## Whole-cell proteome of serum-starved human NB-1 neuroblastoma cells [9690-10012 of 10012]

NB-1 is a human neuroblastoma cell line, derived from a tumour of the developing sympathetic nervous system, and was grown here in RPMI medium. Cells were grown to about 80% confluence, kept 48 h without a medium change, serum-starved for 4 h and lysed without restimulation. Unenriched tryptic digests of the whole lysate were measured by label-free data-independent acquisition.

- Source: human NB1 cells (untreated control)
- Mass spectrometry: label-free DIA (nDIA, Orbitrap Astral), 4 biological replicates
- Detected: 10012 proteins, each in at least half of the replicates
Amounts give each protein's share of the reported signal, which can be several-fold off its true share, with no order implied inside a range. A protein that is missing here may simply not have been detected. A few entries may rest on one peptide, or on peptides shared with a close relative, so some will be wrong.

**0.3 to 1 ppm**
ABCA1 (Phospholipid-transporting ATPase ABCA1) [O95477]; ABCC11 (ATP-binding cassette sub-family C member 11) [Q96J66]; ABCD2 (ATP-binding cassette sub-family D member 2) [Q9UBJ2]; ABHD18 (Protein ABHD18) [Q0P651]; ABITRAM (Protein Abitram) [Q9NX38]; ACP5 (Tartrate-resistant acid phosphatase type 5) [P13686]; ACVR2B (Activin receptor type-2B) [Q13705]; ADAMTS4 (A disintegrin and metalloproteinase with thrombospondin motifs 4) [O75173]; ADAMTSL4 (ADAMTS-like protein 4) [Q6UY14]; ADCY2 (Adenylate cyclase type 2) [Q08462]; ADIPOR1 (Adiponectin receptor protein 1) [Q96A54]; AGO4 (Protein argonaute-4) [Q9HCK5]; AKAP6 (A-kinase anchor protein 6) [Q13023]; AKIP1 (A-kinase-interacting protein 1) [Q9NQ31]; AMER3 (APC membrane recruitment protein 3) [Q8N944]; AMOT (Angiomotin) [Q4VCS5]; ANKRA2 (Ankyrin repeat family A protein 2) [Q9H9E1]; ANKS3 (Ankyrin repeat and SAM domain-containing protein 3) [Q6ZW76]; ARHGEF25 (Rho guanine nucleotide exchange factor 25) [Q86VW2]; ASIC1 (Acid-sensing ion channel 1) [P78348]; ATF7IP2 (Activating transcription factor 7-interacting protein 2) [Q5U623]; ATP23 (Mitochondrial inner membrane protease ATP23 homolog) [Q9Y6H3]; ATXN7L1 (Ataxin-7-like protein 1) [Q9ULK2]; B4GALNT4 (N-acetyl-beta-glucosaminyl-glycoprotein 4-beta-N-acetylgalactosaminyltransferase 1) [Q76KP1]; BATF3 (Basic leucine zipper transcriptional factor ATF-like 3) [Q9NR55]; BBS9 (Protein PTHB1) [Q3SYG4]; BDNF (Neurotrophic factor BDNF precursor form) [P23560]; BEND5 (BEN domain-containing protein 5) [Q7L4P6].
BHMT (Betaine--homocysteine S-methyltransferase 1) [Q93088]; BICDL1 (BICD family-like cargo adapter 1) [Q6ZP65]; BOC (Brother of CDO) [Q9BWV1]; C14orf93 (Uncharacterized protein C14orf93) [Q9H972]; C1orf167 (Uncharacterized protein C1orf167) [Q5SNV9]; C1orf54 (Uncharacterized protein C1orf54) [Q8WWF1]; C1orf74 (UPF0739 protein C1orf74) [Q96LT6]; C1QL1 (C1q-related factor) [O75973]; C2orf68 (UPF0561 protein C2orf68) [Q2NKX9]; C5orf34 (Uncharacterized protein C5orf34) [Q96MH7]; CACNG8 (Voltage-dependent calcium channel gamma-8 subunit) [Q8WXS5]; CAMK2N2 (Calcium/calmodulin-dependent protein kinase II inhibitor 2) [Q96S95]; CAPN10 (Calpain-10) [Q9HC96]; CCDC177 (Coiled-coil domain-containing protein 177) [Q9NQR7]; CCDC85A (Coiled-coil domain-containing protein 85A) [Q96PX6]; CCHCR1 (Coiled-coil alpha-helical rod protein 1) [Q8TD31]; CCR9 (C-C chemokine receptor type 9) [P51686]; CCSER2 (Serine-rich coiled-coil domain-containing protein 2) [Q9H7U1]; CEBPZOS (Protein CEBPZOS) [A8MTT3]; CEP104 (Centrosomal protein of 104 kDa) [O60308]; CFAP99 (Cilia- and flagella-associated protein 99) [D6REC4]; CHD5 (Chromodomain-helicase-DNA-binding protein 5) [Q8TDI0]; CLYBL (Citramalyl-CoA lyase, mitochondrial) [Q8N0X4]; COL20A1 (Collagen alpha-1(XX) chain) [Q9P218]; COL22A1 (Collagen alpha-1(XXII) chain) [Q8NFW1]; COX8A (Cytochrome c oxidase subunit 8A, mitochondrial) [P10176]; CPAMD8 (C3 and PZP-like alpha-2-macroglobulin domain-containing protein 8) [Q8IZJ3]; CPLANE1 (Ciliogenesis and planar polarity effector 1) [Q9H799].
CREB3L4 (Cyclic AMP-responsive element-binding protein 3-like protein 4) [Q8TEY5]; CYB561D1 (Probable transmembrane reductase CYB561D1) [Q8N8Q1]; DAZAP2 (DAZ-associated protein 2) [Q15038]; DCAF17 (DDB1- and CUL4-associated factor 17) [Q5H9S7]; DDI1 (Protein DDI1 homolog 1) [Q8WTU0]; DDX25 (ATP-dependent RNA helicase DDX25) [Q9UHL0]; DENND1B (DENN domain-containing protein 1B) [Q6P3S1]; DISP1 (Protein dispatched homolog 1) [Q96F81]; DNAL4 (Dynein axonemal light chain 4) [O96015]; DOC2A (Double C2-like domain-containing protein alpha) [Q14183]; DOC2B (Double C2-like domain-containing protein beta) [Q14184]; DPYS (Dihydropyrimidinase) [Q14117]; DSEL (Dermatan-sulfate epimerase-like protein) [Q8IZU8]; DSG1 (Desmoglein-1) [Q02413]; DUS4L (tRNA-dihydrouridine(20a/20b) synthase [NAD(P)+]-like) [O95620]; DUSP1 (Dual specificity protein phosphatase 1) [P28562]; DZIP1L (Cilium assembly protein DZIP1L) [Q8IYY4]; E4F1 (Transcription factor E4F1) [Q66K89]; EFHC1 (EF-hand domain-containing protein 1) [Q5JVL4]; EFNA5 (Ephrin-A5) [P52803]; ENC1 (Ectoderm-neural cortex protein 1) [O14682]; EPHA3 (Ephrin type-A receptor 3) [P29320]; EPHX2 (Bifunctional epoxide hydrolase 2) [P34913]; ERCC6L2 (DNA excision repair protein ERCC-6-like 2) [Q5T890]; ETV5 (ETS translocation variant 5) [P41161]; FAAP20 (Fanconi anemia core complex-associated protein 20) [Q6NZ36]; FAM131B (Protein FAM131B) [Q86XD5]; FAM151B (Protein FAM151B) [Q6UXP7].
FAM200A (Protein FAM200A) [Q8TCP9]; FLG2 (Filaggrin-2) [Q5D862]; FUZ (Protein fuzzy homolog) [Q9BT04]; GALNT10 (Polypeptide N-acetylgalactosaminyltransferase 10) [Q86SR1]; GALNT9 (Polypeptide N-acetylgalactosaminyltransferase 9) [Q9HCQ5]; GASK1A (Golgi-associated kinase 1A) [Q9UFP1]; GATA6 (Transcription factor GATA-6) [Q92908]; GLS2 (Glutaminase liver isoform, mitochondrial) [Q9UI32]; GPRASP3 (G protein-coupled receptor associated sorting protein 3) [Q6PI77]; GRIA4 (Glutamate receptor 4) [P48058]; GRK4 (G protein-coupled receptor kinase 4) [P32298]; GSTA1 (Glutathione S-transferase A1) [P08263]; GSTO2 (Glutathione S-transferase omega-2) [Q9H4Y5]; GUCD1 (Protein GUCD1) [Q96NT3]; HDAC10 (Polyamine deacetylase HDAC10) [Q969S8]; HEMK1 (MTRF1L release factor glutamine methyltransferase) [Q9Y5R4]; HERPUD2 (Homocysteine-responsive endoplasmic reticulum-resident ubiquitin-like domain member 2 protein) [Q9BSE4]; HEXIM2 (Protein HEXIM2) [Q96MH2]; HILPDA (Hypoxia-inducible lipid droplet-associated protein) [Q9Y5L2]; HIPK1 (Homeodomain-interacting protein kinase 1) [Q86Z02]; HMGXB3 (HMG domain-containing protein 3) [Q12766]; HMX1 (Homeobox protein HMX1) [Q9NP08]; HNRNPA1L2 (Heterogeneous nuclear ribonucleoprotein A1-like 2) [Q32P51]; HSF2 (Heat shock factor protein 2) [Q03933]; HSPB6 (Heat shock protein beta-6) [O14558]; IHH (Indian hedgehog protein) [Q14623]; IRX5 (Iroquois-class homeodomain protein IRX-5) [P78411]; ITGB8 (Integrin beta-8) [P26012].
KIAA0513 (Uncharacterized protein KIAA0513) [O60268]; KIF19 (Kinesin-like protein KIF19) [Q2TAC6]; KIF24 (Kinesin-like protein KIF24) [Q5T7B8]; KIRREL2 (Kin of IRRE-like protein 2) [Q6UWL6]; KLHDC9 (Kelch domain-containing protein 9) [Q8NEP7]; KLHL21 (Kelch-like protein 21) [Q9UJP4]; KLHL28 (Kelch-like protein 28) [Q9NXS3]; KLHL3 (Kelch-like protein 3) [Q9UH77]; KMT5A (N-lysine methyltransferase KMT5A) [Q9NQR1]; LEPROT (Leptin receptor gene-related protein) [O15243]; LINS1 (Protein Lines homolog 1) [Q8NG48]; LRFN1 (Leucine-rich repeat and fibronectin type III domain-containing protein 1) [Q9P244]; LRRC61 (Leucine-rich repeat-containing protein 61) [Q9BV99]; LURAP1L (Leucine rich adaptor protein 1-like) [Q8IV03]; LYPD1 (Ly6/PLAUR domain-containing protein 1) [Q8N2G4]; MAFF (Transcription factor MafF) [Q9ULX9]; MBD6 (Methyl-CpG-binding domain protein 6) [Q96DN6]; MFSD2A (Sodium-dependent lysophosphatidylcholine symporter 1) [Q8NA29]; MFSD4B (Sodium-dependent glucose transporter 1) [Q5TF39]; MSANTD3 (Myb/SANT-like DNA-binding domain-containing protein 3) [Q96H12]; MST1 (Hepatocyte growth factor-like protein) [P26927]; MSX1 (Homeobox protein MSX-1) [P28360]; MT-ND6 (NADH-ubiquinone oxidoreductase chain 6) [P03923]; MTLN (Mitoregulin) [Q8NCU8]; MUC16 (Mucin-16) [Q8WXI7]; MYNN (Myoneurin) [Q9NPC7]; MYT1 (Myelin transcription factor 1) [Q01538]; NACC2 (Nucleus accumbens-associated protein 2) [Q96BF6].
NAIF1 (Nuclear apoptosis-inducing factor 1) [Q69YI7]; NAP1L3 (Nucleosome assembly protein 1-like 3) [Q99457]; NBPF10 (NBPF family member NBPF10) [Q6P3W6]; NLK (Serine/threonine-protein kinase NLK) [Q9UBE8]; NLRC5 (Protein NLRC5) [Q86WI3]; NLRP4 (NACHT, LRR and PYD domains-containing protein 4) [Q96MN2]; NMB (Neuromedin-B) [P08949]; NPHP4 (Nephrocystin-4) [O75161]; NPNT (Nephronectin) [Q6UXI9]; NR2F1 (COUP transcription factor 1) [P10589]; NR4A3 (Nuclear receptor subfamily 4 group A member 3) [Q92570]; NSUN7 (Putative methyltransferase NSUN7) [Q8NE18]; OTUD3 (OTU domain-containing protein 3) [Q5T2D3]; PARP3 (Protein mono-ADP-ribosyltransferase PARP3) [Q9Y6F1]; PCDH17 (Protocadherin-17) [O14917]; PCDHGA2 (Protocadherin gamma-A2) [Q9Y5H1]; PDE8A (High affinity cAMP-specific and IBMX-insensitive 3',5'-cyclic phosphodiesterase 8A) [O60658]; PDP2 ([Pyruvate dehydrogenase [acetyl-transferring]]-phosphatase 2, mitochondrial) [Q9P2J9]; PIGH (Phosphatidylinositol N-acetylglucosaminyltransferase subunit H) [Q14442]; PIP (Prolactin-inducible protein) [P12273]; PLA2G7 (Platelet-activating factor acetylhydrolase) [Q13093]; PLPPR2 (Phospholipid phosphatase-related protein type 2) [Q96GM1]; PLXDC1 (Plexin domain-containing protein 1) [Q8IUK5]; PMAIP1 (Phorbol-12-myristate-13-acetate-induced protein 1) [Q13794]; PMS2CL (Protein PMS2CL) [Q68D20]; PPRC1 (Peroxisome proliferator-activated receptor gamma coactivator-related protein 1) [Q5VV67]; PRRT2 (Proline-rich transmembrane protein 2) [Q7Z6L0]; PTP4A3 (Protein tyrosine phosphatase type IVA 3) [O75365].
PTPN18 (Tyrosine-protein phosphatase non-receptor type 18) [Q99952]; PWP2 (Periodic tryptophan protein 2 homolog) [Q15269]; RAD52 (DNA repair protein RAD52 homolog) [P43351]; RBFA (Putative ribosome-binding factor A, mitochondrial) [Q8N0V3]; RBMXL2 (RNA-binding motif protein, X-linked-like-2) [O75526]; RENBP (N-acylglucosamine 2-epimerase) [P51606]; RFNG (Beta-1,3-N-acetylglucosaminyltransferase radical fringe) [Q9Y644]; RGS17 (Regulator of G-protein signaling 17) [Q9UGC6]; RNF11 (RING finger protein 11) [Q9Y3C5]; RNF111 (E3 ubiquitin-protein ligase Arkadia) [Q6ZNA4]; RNF8 (E3 ubiquitin-protein ligase RNF8) [O76064]; RNPEPL1 (Aminopeptidase RNPEPL1) [Q9HAU8]; RPGRIP1L (Protein fantom) [Q68CZ1]; S100PBP (S100P-binding protein) [Q96BU1]; S1PR3 (Sphingosine 1-phosphate receptor 3) [Q99500]; SANBR (SANT and BTB domain regulator of class switch recombination) [Q6NSI8]; SCN11A (Sodium channel protein type 11 subunit alpha) [Q9UI33]; SCN9A (Sodium channel protein type 9 subunit alpha) [Q15858]; SDC3 (Syndecan-3) [O75056]; SDHAF1 (Succinate dehydrogenase assembly factor 1, mitochondrial) [A6NFY7]; SEMA3D (Semaphorin-3D) [O95025]; SERTAD2 (SERTA domain-containing protein 2) [Q14140]; SFXN5 (Sideroflexin-5) [Q8TD22]; SHLD2 (Shieldin complex subunit 2) [Q86V20]; SIAE (Sialate O-acetylesterase) [Q9HAT2]; SIAH2 (E3 ubiquitin-protein ligase SIAH2) [O43255]; SIM2 (Single-minded homolog 2) [Q14190]; SIRPA (Tyrosine-protein phosphatase non-receptor type substrate 1) [P78324].
SIX1 (Homeobox protein SIX1) [Q15475]; SLC12A6 (Solute carrier family 12 member 6) [Q9UHW9]; SLC16A9 (Monocarboxylate transporter 9) [Q7RTY1]; SLC25A26 (Mitochondrial S-adenosylmethionine carrier protein) [Q70HW3]; SLC25A28 (Mitoferrin-2) [Q96A46]; SLC39A9 (Zinc transporter ZIP9) [Q9NUM3]; SLC45A1 (Proton-associated sugar transporter A) [Q9Y2W3]; SLITRK1 (SLIT and NTRK-like protein 1) [Q96PX8]; SMPD3 (Sphingomyelin phosphodiesterase 3) [Q9NY59]; SNAI2 (Zinc finger protein SNAI2) [O43623]; SOCS4 (Suppressor of cytokine signaling 4) [Q8WXH5]; SPATA18 (Mitochondria-eating protein) [Q8TC71]; SPIRE2 (Protein spire homolog 2) [Q8WWL2]; SPRED3 (Sprouty-related, EVH1 domain-containing protein 3) [Q2MJR0]; SPRY1 (Protein sprouty homolog 1) [O43609]; ST3GAL5 (Lactosylceramide alpha-2,3-sialyltransferase) [Q9UNP4]; STAC3 (SH3 and cysteine-rich domain-containing protein 3) [Q96MF2]; SYT5 (Synaptotagmin-5) [O00445]; TBC1D32 (Protein broad-minded) [Q96NH3]; TBKBP1 (TANK-binding kinase 1-binding protein 1) [A7MCY6]; TBRG1 (Transforming growth factor beta regulator 1) [Q3YBR2]; TEN1 (CST complex subunit TEN1) [Q86WV5]; TFR2 (Transferrin receptor protein 2) [Q9UP52]; THAP8 (THAP domain-containing protein 8) [Q8NA92]; THRA (Thyroid hormone receptor alpha) [P10827]; THRB (Thyroid hormone receptor beta) [P10828]; TMBIM4 (Protein lifeguard 4) [Q9HC24]; TMEM170A (Transmembrane protein 170A) [Q8WVE7].
TMEM39A (Transmembrane protein 39A) [Q9NV64]; TPGS2 (Tubulin polyglutamylase complex subunit 2) [Q68CL5]; TRIM23 (E3 ubiquitin-protein ligase TRIM23) [P36406]; TRIM39 (E3 ubiquitin-protein ligase TRIM39) [Q9HCM9]; TTLL5 (Tubulin polyglutamylase TTLL5) [Q6EMB2]; TYW3 (tRNA wybutosine-synthesizing protein 3 homolog) [Q6IPR3]; UNC79 (Protein unc-79 homolog) [Q9P2D8]; USP12 (Ubiquitin carboxyl-terminal hydrolase 12) [O75317]; USP27X (Ubiquitin carboxyl-terminal hydrolase 27) [A6NNY8]; WHAMM (WASP homolog-associated protein with actin, membranes and microtubules) [Q8TF30]; XKR5 (XK-related protein 5) [Q6UX68]; YIPF2 (Protein YIPF2) [Q9BWQ6]; ZBTB22 (Zinc finger and BTB domain-containing protein 22) [O15209]; ZBTB45 (Zinc finger and BTB domain-containing protein 45) [Q96K62]; ZBTB47 (Zinc finger and BTB domain-containing protein 47) [Q9UFB7]; ZBTB48 (Zinc finger and BTB domain-containing protein 48) [P10074]; ZDHHC12 (Palmitoyltransferase ZDHHC12) [Q96GR4]; ZFAT (Zinc finger protein ZFAT) [Q9P243]; ZKSCAN2 (Zinc finger protein with KRAB and SCAN domains 2) [Q63HK3]; ZKSCAN5 (Zinc finger protein with KRAB and SCAN domains 5) [Q9Y2L8]; ZMAT3 (Zinc finger matrin-type protein 3) [Q9HA38]; ZNF16 (Zinc finger protein 16) [P17020]; ZNF195 (Zinc finger protein 195) [O14628]; ZNF200 (Zinc finger protein 200) [P98182]; ZNF205 (Transcriptional repressor RHIT) [O95201]; ZNF213 (Zinc finger protein 213) [O14771]; ZNF227 (Zinc finger protein 227) [Q86WZ6]; ZNF280B (Zinc finger protein 280B) [Q86YH2].
ZNF302 (Zinc finger protein 302) [Q9NR11]; ZNF317 (Zinc finger protein 317) [Q96PQ6]; ZNF354A (Zinc finger protein 354A) [O60765]; ZNF417 (Zinc finger protein 417) [Q8TAU3]; ZNF420 (Zinc finger protein 420) [Q8TAQ5]; ZNF460 (Zinc finger protein 460) [Q14592]; ZNF470 (Zinc finger protein 470) [Q6ECI4]; ZNF503 (Zinc finger protein 503) [Q96F45]; ZNF555 (Zinc finger protein 555) [Q8NEP9]; ZNF564 (Zinc finger protein 564) [Q8TBZ8]; ZNF71 (Endothelial zinc finger protein induced by tumor necrosis factor alpha) [Q9NQZ8]; ZNF746 (Zinc finger protein 746) [Q6NUN9]; ZNF780A (Zinc finger protein 780A) [O75290]; ZNF865 (Zinc finger protein 865) [P0CJ78]; ZNG1B (Zinc-regulated GTPase metalloprotein activator 1B) [Q8IUF1]; ZSCAN9 (Zinc finger and SCAN domain-containing protein 9) [O15535]; ZSWIM1 (Zinc finger SWIM domain-containing protein 1) [Q9BR11]; ZSWIM3 (Zinc finger SWIM domain-containing protein 3) [Q96MP5]; ZSWIM6 (Zinc finger SWIM domain-containing protein 6) [Q9HCJ5].

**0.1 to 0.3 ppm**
ACOT2 (Acyl-coenzyme A thioesterase 2, mitochondrial) [P49753]; AK4P3 (Adenylate kinase 4 pseudogene 3) [A0A8I5KW96]; COL27A1 (Collagen alpha-1(XXVII) chain) [Q8IZC6]; DNASE1 (Deoxyribonuclease-1) [P24855]; GNA14 (Guanine nucleotide-binding protein subunit alpha-14) [O95837]; HEY2 (Hairy/enhancer-of-split related with YRPW motif protein 2) [Q9UBP5]; HRNR (Hornerin) [Q86YZ3]; IL17RC (Interleukin-17 receptor C) [Q8NAC3].
INSIG2 (Insulin-induced gene 2 protein) [Q9Y5U4]; KIFC2 (Kinesin-like protein KIFC2) [Q96AC6]; KRT84 (Keratin, type II cuticular Hb4) [Q9NSB2]; LHX2 (LIM/homeobox protein Lhx2) [P50458]; MAP3K10 (Mitogen-activated protein kinase kinase kinase 10) [Q02779]; MAT1A (S-adenosylmethionine synthase isoform type-1) [Q00266]; NRP2 (Neuropilin-2) [O60462]; NSMF (NMDA receptor synaptonuclear signaling and neuronal migration factor) [Q6X4W1].
OLFM2 (Noelin-2) [O95897]; PCDH12 (Protocadherin-12) [Q9NPG4]; PCDH20 (Protocadherin-20) [Q8N6Y1]; PLCL1 (Inactive phospholipase C-like protein 1) [Q15111]; POPDC3 (Popeye domain-containing protein 3) [Q9HBV1]; RAD51D (DNA repair protein RAD51 homolog 4) [O75771]; RGN (Regucalcin) [Q15493]; RGPD2 (RANBP2-like and GRIP domain-containing protein 2) [P0DJD1].
SETDB2 (Histone-lysine N-methyltransferase SETDB2) [Q96T68]; SLC45A4 (Solute carrier family 45 member 4) [Q5BKX6]; STRCP1 (Putative stereocilin-like protein) [A6NGW2]; SULT1C4 (Sulfotransferase 1C4) [O75897]; TBC1D19 (TBC1 domain family member 19) [Q8N5T2]; TCEAL8 (Transcription elongation factor A protein-like 8) [Q8IYN2]; THAP1 (THAP domain-containing protein 1) [Q9NVV9]; UNC13C (Protein unc-13 homolog C) [Q8NB66].
USPL1 (SUMO-specific isopeptidase USPL1) [Q5W0Q7]; ZNF236 (Zinc finger protein 236) [Q9UL36]; ZNF268 (Zinc finger protein 268) [Q14587]; ZNF367 (Zinc finger protein 367) [Q7RTV3]; ZNF436 (Zinc finger protein 436) [Q9C0F3]; ZNF584 (Zinc finger protein 584) [Q8IVC4]; ZSCAN31 (Zinc finger and SCAN domain-containing protein 31) [Q96LW9].

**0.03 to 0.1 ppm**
AJM1 (Apical junction component 1 homolog) [C9J069]; EFCAB9 (EF-hand calcium-binding domain-containing protein 9) [A8MZ26]; FBXW7 (F-box/WD repeat-containing protein 7) [Q969H0]; JDP2 (Jun dimerization protein 2) [Q8WYK2]; LRRC34 (Leucine-rich repeat-containing protein 34) [Q8IZ02]; OTUD7A (OTU domain-containing protein 7A) [Q8TE49]; PPP1R26 (Protein phosphatase 1 regulatory subunit 26) [Q5T8A7]; SPINK5 (Serine protease inhibitor Kazal-type 5) [Q9NQ38]; TSPAN18 (Tetraspanin-18) [Q96SJ8]; ZNF606 (Zinc finger protein 606) [Q8WXB4]; ZNF775 (Zinc finger protein 775) [Q96BV0].

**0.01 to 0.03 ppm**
MAP6D1 (MAP6 domain-containing protein 1) [Q9H9H5]; ZNF7 (Zinc finger protein 7) [P17097].